Staphylococcus aureus Na/Pi cotransporter family protein (SAUSA300_0107)

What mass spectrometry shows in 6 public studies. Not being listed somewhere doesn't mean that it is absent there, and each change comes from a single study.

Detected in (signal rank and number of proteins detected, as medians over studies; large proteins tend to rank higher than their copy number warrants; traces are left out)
cultured cells [no. 840 of 1500 (5 studies, 440 to 970)]

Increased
Stk1 (pknB) disruption vs control sdrE disruption, in Staphylococcus aureus USA300 JE2 transposon mutants grown overnight in Todd Hewitt broth: 1.5× (n=4)
500 µM 2,2-dipyridyl (6 h) vs untreated, in Staphylococcus aureus USA300 LAC wild-type cells grown in TSB: 1.5× (n=3)
6 µM L15 (5 h) vs DMSO, in Staphylococcus aureus USA300 Lac (JE2) cells: 3.8× (n=4)

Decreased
6 h vs 3 h of growth, in cells of Staphylococcus aureus USA300 LAC grown in TSB: 2× (n=4)
16 h vs 3 h of growth, in cells of Staphylococcus aureus USA300 LAC grown in TSB: 1.7× (n=4)